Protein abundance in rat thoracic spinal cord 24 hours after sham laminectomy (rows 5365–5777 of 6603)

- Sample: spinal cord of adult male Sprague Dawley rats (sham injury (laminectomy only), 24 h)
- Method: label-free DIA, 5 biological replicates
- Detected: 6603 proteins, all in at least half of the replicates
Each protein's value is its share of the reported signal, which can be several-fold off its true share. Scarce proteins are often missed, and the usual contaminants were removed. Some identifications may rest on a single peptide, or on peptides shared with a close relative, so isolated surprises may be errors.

gene	name	share (ppm)
B4galnt1	Beta-1,4 N-acetylgalactosaminyltransferase 1	5.9
Adamts4	A disintegrin and metalloproteinase with thrombospondin motifs 4	5.8
Kcnt1	Potassium channel subfamily T member 1	5.8
Msi1	RNA-binding protein Musashi homolog 1	5.8
Selenop	Selenoprotein P	5.8
Ece1	Endothelin-converting enzyme 1	5.8
Baiap3	BAI1-associated protein 3	5.8
Rb1cc1	RB1-inducible coiled-coil protein 1	5.8
Afmid	Kynurenine formamidase	5.8
Mrpl32	Large ribosomal subunit protein bL32m	5.8
Vav2	Vav guanine nucleotide exchange factor 2	5.8
Lysmd2	LysM and putative peptidoglycan-binding domain-containing protein 2	5.8
Pxk	PX domain-containing protein kinase-like protein	5.8
Wipf3	WAS/WASL-interacting protein family member 3	5.8
Akap9	A-kinase anchoring protein 9	5.8
Lsg1	Large subunit GTPase 1 homolog	5.8
Dennd4a	DENN domain containing 4A	5.7
Rfc4	Replication factor C subunit 4	5.7
Ten1	CST complex subunit TEN1	5.7
Bid	BH3-interacting domain death agonist	5.7
Zfp385a	Zinc finger protein 385A	5.7
Tfb1m	Dimethyladenosine transferase 1, mitochondrial	5.7
Ppcdc	Phosphopantothenoylcysteine decarboxylase	5.7
Islr	Immunoglobulin superfamily containing leucine-rich repeat protein	5.7
Frmd5	FERM domain-containing protein 5	5.7
Rpl28	Large ribosomal subunit protein eL28	5.7
Akr1c15	Aldo-keto reductase family 1 member C15	5.7
Bud31	Protein BUD31 homolog	5.7
Ces1c	Carboxylesterase 1C	5.7
Lgals9	Galectin-9	5.6
Bace1	Beta-secretase 1	5.6
Plekhf2	Pleckstrin homology domain-containing family F member 2	5.6
Upf3b	UPF3B, regulator of nonsense mediated mRNA decay	5.6
Thbs1	Thrombospondin-1	5.6
Plxnd1	Plexin-D1	5.6
Slc1a5	Neutral amino acid transporter B(0)	5.6
Asic2	Acid-sensing ion channel 2	5.6
Syap1	Synapse-associated protein 1	5.6
Cdh6	Cadherin-6	5.6
Mospd1	Motile sperm domain-containing protein 1	5.6
Habp4	Intracellular hyaluronan-binding protein 4	5.6
Mrps33	Small ribosomal subunit protein mS33	5.6
Thsd4	Thrombospondin type-1 domain-containing protein 4	5.6
Scap	Sterol regulatory element-binding protein cleavage-activating protein	5.6
Mapk8	Mitogen-activated protein kinase 8	5.6
Tia1	Cytotoxic granule associated RNA binding protein TIA1	5.6
Stx2	Syntaxin-2	5.6
P2ry1	P2Y purinoceptor 1	5.6
Tbl1x	TBL1X/Y related 1	5.6
Psmb10	Proteasome subunit beta type-10	5.6
Fcho2	F-BAR domain only protein 2	5.5
Ncf1	Neutrophil cytosolic factor 1	5.5
Nfia	Nuclear factor 1 A-type	5.5
Dlgap2	Disks large-associated protein 2	5.5
Prmt3	Protein arginine N-methyltransferase 3	5.5
Cdkn1b	Cyclin-dependent kinase inhibitor 1B	5.5
P2ry12	P2Y purinoceptor 12	5.5
Zfp512	Zinc finger protein 512	5.5
Prcp	Lysosomal Pro-X carboxypeptidase	5.5
Arhgap45	Rho GTPase activating protein 45	5.5
Grin2a	Glutamate receptor ionotropic, NMDA 2A	5.5
Slc25a31	ADP/ATP translocase	5.4
Mrps14	28S ribosomal protein S14, mitochondrial	5.4
Rcbtb2	RCC1 and BTB domain-containing protein 2	5.4
Ifi47	Interferon gamma inducible protein 47	5.4
Smpd2	Sphingomyelin phosphodiesterase 2	5.4
Smarce1	SWI/SNF-related matrix-associated actin-dependent regulator of chromatin subfamily E member 1	5.4
Mcoln1	Mucolipin TRP cation channel 1	5.4
Tmem117	Transmembrane protein 117	5.4
Grm1	Metabotropic glutamate receptor 1	5.4
Mrpl30	Large ribosomal subunit protein uL30m	5.4
Tyro3	Tyrosine-protein kinase receptor TYRO3	5.4
Sdf4	45 kDa calcium-binding protein	5.4
Crabp1	Cellular retinoic acid-binding protein 1	5.4
Mob3a	MOB kinase activator 3A	5.4
C9	Complement component C9	5.3
Fam114a1l1	Family with sequence similarity 114, member A1-like 1	5.3
Arhgef28	Rho guanine nucleotide exchange factor 28	5.3
Q4G008	Uncharacterized protein KIAA0930 homolog	5.3
Adam17	Disintegrin and metalloproteinase domain-containing protein 17	5.3
Depdc5	GATOR1 complex protein DEPDC5	5.3
Supt6h	Transcription elongation factor spt6	5.3
Tmem223	Transmembrane protein 223	5.3
Tmem94	Transmembrane protein 94	5.3
Rnf126	E3 ubiquitin-protein ligase RNF126	5.3
Pdcd4	Programmed cell death protein 4	5.3
Ehbp1	EH domain binding protein 1	5.3
Gatc	Glutamyl-tRNA(Gln) amidotransferase subunit C, mitochondrial	5.3
Pmvk	Phosphomevalonate kinase	5.3
Ercc4	DNA repair endonuclease XPF	5.3
Cxhxorf38	RGD1565685 protein	5.3
Sytl5	Synaptotagmin-like protein 5	5.3
Tmem147	BOS complex subunit TMEM147	5.3
Cldn10	Claudin	5.3
Tusc2	Tumor suppressor 2, mitochondrial calcium regulator	5.3
Nxn	Nucleoredoxin	5.3
Slc35b1	Solute carrier family 35 member B1	5.2
Xdh	Xanthine dehydrogenase/oxidase	5.2
Urgcp	Up-regulator of cell proliferation	5.2
Ormdl3	ORM1-like protein 3	5.2
Ccdc97	Coiled-coil domain containing 97	5.2
Ctdnep1	CTD nuclear envelope phosphatase 1	5.2
Mrpl23	Large ribosomal subunit protein uL23m	5.2
Kcna4	Potassium voltage-gated channel subfamily A member 4	5.2
Kcnd3	A-type voltage-gated potassium channel KCND3	5.2
RGD1309362	Similar to interferon-inducible GTPase	5.2
Dusp14	Dual specificity phosphatase 14	5.2
Supt4h1	Transcription elongation factor SPT4	5.2
Pcsk2	Neuroendocrine convertase 2	5.2
Gpr89b	G protein-coupled receptor 89B	5.2
Htatip2	Protein HTATIP2	5.2
Ndufaf5	Arginine-hydroxylase NDUFAF5, mitochondrial	5.2
F2	Prothrombin	5.2
Cnep1r1	Nuclear envelope phosphatase-regulatory subunit 1	5.2
Ag2	Uncharacterized protein C11orf96 homolog	5.2
Pik3ap1	Phosphoinositide 3-kinase adapter protein 1	5.2
Synpo2	Synaptopodin-2	5.2
Hmgcr	3-hydroxy-3-methylglutaryl-coenzyme A reductase	5.2
Grid1	Glutamate receptor ionotropic, delta-1	5.2
Eya4	Eyes absent homolog	5.2
Ubqln4	Ubiquilin-4	5.1
Dmac2	Distal membrane-arm assembly complex protein 2	5.1
Dpf2	Double PHD fingers 2	5.1
Tbc1d7	TBC1 domain family member 7	5.1
Nek1	non-specific serine/threonine protein kinase	5.1
Fmr1	Fragile X messenger ribonucleoprotein 1	5.1
Calcb	Calcitonin gene-related peptide 2	5.1
Egfr	Receptor protein-tyrosine kinase	5.1
Serac1	Protein SERAC1	5.1
Med30	Mediator of RNA polymerase II transcription subunit 30	5.1
Cdh20	Cadherin-20	5.1
Smad4	Mothers against decapentaplegic homolog 4	5.1
Dffa	DNA fragmentation factor subunit alpha	5.1
Paxx	PAXX, non-homologous end joining factor	5.1
Adipoq	30 kDa adipocyte complement-related protein	5.1
P4htm	Transmembrane prolyl 4-hydroxylase	5.1
Rmdn2	Regulator of microtubule dynamics protein 2	5.1
Sgcd	Sarcoglycan, delta	5
Ppp1r13b	Protein phosphatase 1, regulatory subunit 13B	5
Rhpn2	Rhophilin-2	5
Nadsyn1	Glutamine-dependent NAD(+) synthetase	5
Syt5	Synaptotagmin-5	5
Rpap1	RNA polymerase II-associated protein 1	5
Nufip2	Nuclear FMR1 interacting protein 2	5
Slc2a5	Solute carrier family 2, facilitated glucose transporter member 5	5
Cfap418	Cilia- and flagella-associated protein 418	5
Garem1	GRB2-associated and regulator of MAPK1	5
Klhdc4	Kelch domain containing 4	5
Hoga1	4-hydroxy-2-oxoglutarate aldolase, mitochondrial	5
Qsox2	Sulfhydryl oxidase	5
Enho	Energy homeostasis associated	5
AC109542.1	DNA-directed RNA polymerases I, II, and III subunit RPABC5	5
Bin2	Bridging integrator 2	5
Kcnk1	Potassium channel subfamily K member 1	5
Dhrs11	Dehydrogenase/reductase SDR family member 11	5
Tfip11	Tuftelin-interacting protein 11	5
Neurl4	Neuralized-like protein 4	5
Manbal	Mannosidase beta like	5
Scg5	Neuroendocrine protein 7B2	4.9
Fbxo30	F-box only protein 30	4.9
Kcnc2	Voltage-gated potassium channel KCNC2	4.9
Hps3	Hermansky-Pudlak syndrome 3 protein homolog	4.9
Tmem165	Putative divalent cation/proton antiporter TMEM165	4.9
Cnot9	CCR4-NOT transcription complex subunit 9	4.9
Tmed3	Transmembrane emp24 domain-containing protein 3	4.9
Mfge8	Lactadherin	4.9
Mtmr12	Myotubularin-related protein 12	4.9
Timp3	Metalloproteinase inhibitor 3	4.9
Nop2	Nucleolar protein 1	4.9
Olig1	Oligodendrocyte transcription factor 1	4.9
Scaper	S-phase cyclin A-associated protein in the ER	4.9
Plekhb2	Pleckstrin homology domain containing B2	4.9
Ubap1	Ubiquitin-associated protein 1	4.8
Tsc22d1	TSC22 domain family protein 1	4.8
H2ac18	Histone H2A type 2-A	4.8
Mtss1	MTSS I-BAR domain containing 1	4.8
Gprasp1	G-protein coupled receptor-associated sorting protein 1	4.8
Ppef1	Serine/threonine-protein phosphatase with EF-hands 1	4.8
ENSRNOG00000068086	Large ribosomal subunit protein uL11 C-terminal domain-containing protein	4.8
Pik3c2a	Phosphatidylinositol 4-phosphate 3-kinase C2 domain-containing subunit alpha	4.8
Kctd6	Potassium channel tetramerization domain containing 6	4.8
Cyp2u1	Cytochrome P450 2U1	4.8
Taf15	TATA-box binding protein associated factor 15	4.8
Trip11	Thyroid hormone receptor interactor 11	4.8
Ythdf3	YTH domain-containing family protein	4.8
Mocs1	Molybdenum cofactor biosynthesis protein 1	4.8
Fads2	Acyl-CoA 6-desaturase	4.8
Fam168a	Family with sequence similarity 168, member A	4.8
Abca9	ATP binding cassette subfamily A member 9	4.8
Derl2	Derlin	4.8
Cnn1	Calponin-1	4.8
Gfra2	GDNF family receptor alpha-2	4.7
Atp2a1	Sarcoplasmic/endoplasmic reticulum calcium ATPase 1	4.7
Amz2	Archaemetzincin-2	4.7
Wipi1	WD repeat domain phosphoinositide-interacting protein 2	4.7
Ipo8	Importin 8	4.7
Sox10	Transcription factor SOX-10	4.7
Srp14	Signal recognition particle 14 kDa protein	4.7
Ddx50	ATP-dependent RNA helicase DDX50	4.7
Drap1	Dr1-associated corepressor	4.7
Ndc1	Nucleoporin NDC1	4.7
Tatdn1	Deoxyribonuclease TATDN1	4.7
Trip6	Thyroid hormone receptor interactor 6	4.7
Dusp19	Dual specificity phosphatase 19	4.7
Apc	Adenomatous polyposis coli protein	4.7
Fgfr2	Fibroblast growth factor receptor	4.7
Nudt16l1	Tudor-interacting repair regulator protein	4.7
Clgn	Calmegin	4.7
Sema4b	Semaphorin-4B	4.7
Slc25a29	Mitochondrial basic amino acids transporter	4.7
Krr1	KRR1 small subunit processome component	4.7
Tmem41b	Transmembrane protein 41B	4.7
Tp53rka	non-specific serine/threonine protein kinase	4.7
Adar	Double-stranded RNA-specific adenosine deaminase	4.7
Hif1an	Hypoxia-inducible factor 1-alpha inhibitor	4.7
Slc6a20	Sodium- and chloride-dependent transporter XTRP3	4.6
Man1b1	Endoplasmic reticulum mannosyl-oligosaccharide 1,2-alpha-mannosidase	4.6
Hpcal4	Hippocalcin-like protein 4	4.6
Igh-1a	Ig gamma-2B chain C region	4.6
Ephb1	Ephrin type-B receptor 1	4.6
Lmtk2	Serine/threonine-protein kinase LMTK2	4.6
Scaf4	SR-related and CTD-associated factor 4	4.6
Slc29a2	Equilibrative nucleoside transporter 2	4.6
Bak1	Bcl-2 homologous antagonist/killer	4.6
Ralgps1	Ras-specific guanine nucleotide-releasing factor RalGPS1	4.6
Bzw2	eIF5-mimic protein 1	4.6
Abcc5	ATP-binding cassette sub-family C member 5	4.6
Fzd2	Frizzled-2	4.6
Tcn2	Transcobalamin-2	4.6
Krt8	Keratin, type II cytoskeletal 8	4.5
Trip4	Activating signal cointegrator 1	4.5
Adra2a	Alpha-2A adrenergic receptor	4.5
Ppip5k1	Inositol hexakisphosphate and diphosphoinositol-pentakisphosphate kinase 1	4.5
Col2a1	Collagen alpha-1(II) chain	4.5
Slc25a32	Solute carrier family 25 member 32	4.5
Mcf2l	Guanine nucleotide exchange factor DBS	4.5
Cnnm3	Metal transporter	4.5
Mettl27	Methyltransferase like 27	4.5
Xrn2	5'-3' exoribonuclease	4.5
C1qtnf4	Complement C1q tumor necrosis factor-related protein 4	4.5
Pafah2	Platelet-activating factor acetylhydrolase 2, cytoplasmic	4.5
Gga2	Golgi associated, gamma adaptin ear containing, ARF binding protein 2	4.5
Lig3	DNA ligase	4.5
Phax	Phosphorylated adapter RNA export protein	4.5
ENSRNOG00000064986	Kinesin motor domain-containing protein	4.5
Gusb	Beta-glucuronidase	4.4
Lgals5	Galectin-5	4.4
Pgap4	GPI-N-acetylgalactosamine transferase PGAP4	4.4
Rprd1a	Regulation of nuclear pre-mRNA domain-containing protein	4.4
Pld2	Phospholipase D2	4.4
Mmgt1	ER membrane protein complex subunit 5	4.4
Wdr5	WD repeat-containing protein 5	4.4
Pex11a	Peroxisomal membrane protein 11A	4.4
Tm2d2	TM2 domain-containing protein 2	4.4
Cacna1b	Voltage-dependent N-type calcium channel subunit alpha-1B	4.4
Celf4	CUGBP Elav-like family member 4	4.4
Bcar3	Breast cancer anti-estrogen resistance protein 3 homolog	4.4
Tram1	Translocating chain-associated membrane protein 1	4.4
Hmbs	Porphobilinogen deaminase	4.4
Tulp3	Tubby-like protein	4.4
Hacd2	Very-long-chain (3R)-3-hydroxyacyl-CoA dehydratase	4.4
Dennd4c	DENN domain containing 4C	4.4
Wdfy2	WD repeat and FYVE domain containing 2	4.4
Sidt2	SID1 transmembrane family member 2	4.3
Zc3hav1	Zinc finger CCCH-type antiviral protein 1	4.3
AABR07067339.1	Uncharacterized protein	4.3
Clec3b	C-type lectin domain family 3, member B	4.3
Rell2	RELT-like protein 2	4.3
Cnot2	CCR4-NOT transcription complex subunit 2	4.3
Igfbp2	Insulin-like growth factor-binding protein 2	4.3
Cybb	NADPH oxidase 2	4.3
Cox14	Cytochrome c oxidase assembly protein COX14	4.3
Elovl4	Elongation of very long chain fatty acids protein 4	4.3
Tor1b	Torsin	4.3
Cpsf3	Cleavage and polyadenylation specificity factor subunit 3	4.3
Tmbim6	Bax inhibitor 1	4.3
Pcmtd2	Protein-L-isoaspartate (D-aspartate) O-methyltransferase domain containing 2	4.3
Stambpl1	AMSH-like protease	4.3
Zfp638	Zinc finger protein 638	4.3
Lrrfip1	Leucine-rich repeat flightless-interacting protein 1	4.3
Jmy	Junction mediating and regulatory protein, p53 cofactor	4.3
Art4	NAD(P)(+)--arginine ADP-ribosyltransferase	4.3
Mvb12a	Multivesicular body subunit 12A	4.3
Rps6ka4	Ribosomal protein S6 kinase	4.3
Naa80	N-alpha-acetyltransferase 80	4.3
Rit1	small monomeric GTPase	4.3
Jcad	Junctional cadherin 5 associated	4.3
Kcnab3	Voltage-gated potassium channel subunit beta-3	4.3
Sgk2	Serine/threonine-protein kinase Sgk2	4.3
Rnf121	Ring finger protein 121	4.3
Fcer1g	High affinity immunoglobulin epsilon receptor subunit gamma	4.3
Ece2	endothelin-converting enzyme 1	4.3
Mpped2	Metallophosphoesterase MPPED2	4.2
Tom1l1	TOM1-like protein 1	4.2
Spg21	Maspardin	4.2
Cyb561d2	Transmembrane reductase CYB561D2	4.2
Nrbf2	Nuclear receptor-binding factor 2	4.2
Nop10l1	Nucleolar protein 10	4.2
Surf1	Surfeit locus protein 1	4.2
Sf3b5	Splicing factor 3B subunit 5	4.2
Ccp110	Centriolar coiled-coil protein 110	4.2
Usp6nl	USP6 N-terminal-like protein	4.2
Smg5	Nonsense-mediated mRNA decay factor	4.2
RT1-Aw2	Class I histocompatibility antigen, Non-RT1.A alpha-1 chain	4.2
Polr2f	DNA-directed RNA polymerases I, II, and III subunit RPABC2	4.2
Zfp326	DBIRD complex subunit ZNF326	4.2
Galt	Galactose-1-phosphate uridylyltransferase	4.2
Ctc1	CST complex subunit CTC1	4.2
Chtopl1	Chromatin target of PRMT1-like 1	4.2
Pank1	pantothenate kinase	4.1
Ik	Protein Red	4.1
Dennd2b	DENN domain containing 2B	4.1
Tns2	Tensin 2	4.1
Tmem231	Transmembrane protein 231	4.1
Akr7a3	Aldo-keto reductase family 7 member A3	4.1
Plxna2	Plexin-A2	4.1
Pcdh9	Protocadherin 9	4.1
Nop16	Nucleolar protein 16	4.1
Ift81	Intraflagellar transport protein 81 homolog	4.1
Ugt1a6	UDP-glucuronosyltransferase 1A6	4.1
Dhrs9	Dehydrogenase/reductase SDR family member 9	4.1
Igsf9b	Protein turtle homolog B	4.1
Timp2	Metalloproteinase inhibitor 2	4.1
Gucy1a1	Guanylate cyclase soluble subunit alpha-1	4.1
Rpl26-ps9	Large ribosomal subunit protein uL24	4.1
Dop1b	DOP1 leucine zipper like protein B	4.1
Defa	Neutrophil antibiotic peptide NP-2	4.1
Tmem87a	Transmembrane protein 87A	4.1
Plrg1	Pleiotropic regulator 1	4.1
Nudt18	8-oxo-dGDP phosphatase NUDT18	4.1
Sh3pxd2b	SH3 and PX domain-containing protein 2B	4.1
Grik2	Glutamate receptor ionotropic, kainate 2	4.1
Psmg1	Proteasome assembly chaperone 1	4.1
Pctp	Phosphatidylcholine transfer protein	4.1
Man2b1	Alpha-mannosidase	4.1
Thoc3	THO complex subunit 3	4.1
Map3k7	Mitogen-activated protein kinase kinase kinase 7	4.1
Csmd1	CUB and Sushi multiple domains 1	4.1
Gtf3c4	General transcription factor IIIC subunit 4	4.1
Gng11	Guanine nucleotide-binding protein G(I)/G(S)/G(O) subunit gamma-11	4.1
Mob3b	MOB kinase activator 3B	4.1
Ripor2/Ftl1	Rho family-interacting cell polarization regulator 2	4.1
Smad1	Mothers against decapentaplegic homolog 1	4.1
Cables2	Cdk5 and Abl enzyme substrate 2	4.1
Slc35a2	Solute carrier family 35 member A2	4
Slc6a6	Sodium- and chloride-dependent taurine transporter	4
Xpo4	Exportin-4	4
Dennd1b	DENN domain containing 1B	4
Ssr3	Translocon-associated protein subunit gamma	4
Tmem97	Sigma intracellular receptor 2	4
Baiap2l1	BAR/IMD domain-containing adapter protein 2-like 1	4
Apoa4	Apolipoprotein A-IV	4
Tbc1d19	TBC1 domain family, member 19	4
A0A0G2JYP0	Chromobox 3 like 2	4
Mrpl20	Large ribosomal subunit protein bL20m	4
Borcs7	BLOC-1-related complex subunit 7	4
Uqcc4	Ubiquinol-cytochrome c reductase complex assembly factor 4	4
Arhgap12	Rho GTPase-activating protein 12	4
Mtrf1l	Peptide chain release factor 1-like, mitochondrial	3.9
Soat1	Sterol O-acyltransferase 1	3.9
Itga5	Integrin subunit alpha 5	3.9
Cdk4	Cyclin-dependent kinase 4	3.9
C10h17orf49	BPTF-associated chromatin complex component 1	3.9
Ociad2	OCIA domain containing 2	3.9
Cpne7	Copine-7	3.9
Gramd1a	Protein Aster-A	3.9
Snx25	Sorting nexin 25	3.9
Cdk17	Cyclin-dependent kinase 17	3.9
Aar2	Protein AAR2 homolog	3.9
Fcsk	L-fucose kinase	3.9
Larp4b	La ribonucleoprotein 4B	3.9
Qrsl1	Glutamyl-tRNA(Gln) amidotransferase subunit A, mitochondrial	3.9
Tmem177	Transmembrane protein 177	3.9
Cnr1	Cannabinoid receptor 1	3.9
Akap2	A-kinase anchor protein 2	3.9
Nr2f2	COUP transcription factor 2	3.9
Las1l	LAS1-like, ribosome biogenesis factor	3.9
Ikbkg	NF-kappa-B essential modulator	3.9
Fchsd2	F-BAR and double SH3 domains protein 2	3.9
Tmem119	Transmembrane protein 119	3.9
Fbxo10	F-box only protein 10	3.8
Ireb2	Iron-responsive element-binding protein 2	3.8
Aifm2	Ferroptosis suppressor protein 1	3.8
Azi2	5-azacytidine-induced protein 2	3.8
C4bpa	C4b-binding protein alpha chain	3.8
Bnip3l	BCL2 interacting protein 3 like	3.8
Zmiz2	Zinc finger, MIZ-type containing 2	3.8
Myd88	Myeloid differentiation primary response protein MyD88	3.8
Tmem242	Transmembrane protein 242	3.8
Fkbp11	peptidylprolyl isomerase	3.8
Tmem63c	Osmosensitive cation channel TMEM63C	3.8
Shfl	Shiftless antiviral inhibitor of ribosomal frameshifting protein homolog	3.8
Pank3	Pantothenate kinase 3	3.8
Itih1	Inter-alpha-trypsin inhibitor heavy chain H1	3.8
Pex12	Peroxisome assembly protein 12	3.8
Cx3cl1	Fractalkine	3.8
Tmem132a	Transmembrane protein 132A	3.8
Pigx	GPI alpha-1,4-mannosyltransferase I, stabilizing subunit	3.8
Pla2g4e	Phospholipase A2	3.8
Slc39a7	Zinc transporter SLC39A7	3.8
Mtfmt	Methionyl-tRNA formyltransferase, mitochondrial	3.8
Ppp2r2c	Serine/threonine-protein phosphatase 2A 55 kDa regulatory subunit B gamma isoform	3.8
S100a8	Protein S100-A8	3.8
Tmem100	Transmembrane protein 100	3.8
Serping1	Plasma protease C1 inhibitor	3.8
Exosc10	Exosome complex component 10	3.8
Adam9	ADAM metallopeptidase domain 9	3.7
Hsd11b1	11-beta-hydroxysteroid dehydrogenase 1	3.7
Trim59	Tripartite motif-containing protein 59	3.7
Rpia	Ribose-5-phosphate isomerase	3.7
Pds5a	Sister chromatid cohesion protein PDS5 homolog A	3.7
Bmpr1a	Bone morphogenetic protein receptor type-1A	3.7
Sra1	Steroid receptor RNA activator 1	3.7